## Canis lupus FLNB (Filamin B)

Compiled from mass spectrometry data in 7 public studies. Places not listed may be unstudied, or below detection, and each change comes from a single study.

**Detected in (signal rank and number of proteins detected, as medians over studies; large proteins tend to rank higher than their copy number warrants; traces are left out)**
MDCK cells (Canis lupus familiaris with Influenza A virus) [rank 9 of 1300 (1 study)]
SI-6 cells (Canis lupus familiaris with Influenza A virus) [rank 21 of 1300 (1 study)]
endothelial colony-forming cells [rank 120 of 7200 (1 study)]
mammary tumor [rank 140 of 2000 (1 study)]

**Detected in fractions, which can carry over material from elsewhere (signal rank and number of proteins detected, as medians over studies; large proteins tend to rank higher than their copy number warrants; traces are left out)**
MDCK cells, extracellular vesicles [rank 12 of 570 (1 study)]
adipose-derived mesenchymal stem cells, culture medium [rank 28 of 580 (2 studies, 8 to 48)]
distal colon, mucus [rank 230 of 3600 (1 study)]
cecum, mucus [rank 220 of 2700 (1 study)]
proximal colon, mucus [rank 250 of 3200 (1 study)]
ileum, mucus [rank 270 of 3100 (1 study)]
duodenum, mucus [rank 340 of 3300 (1 study)]
jejunum, mucus [rank 380 of 3500 (1 study)]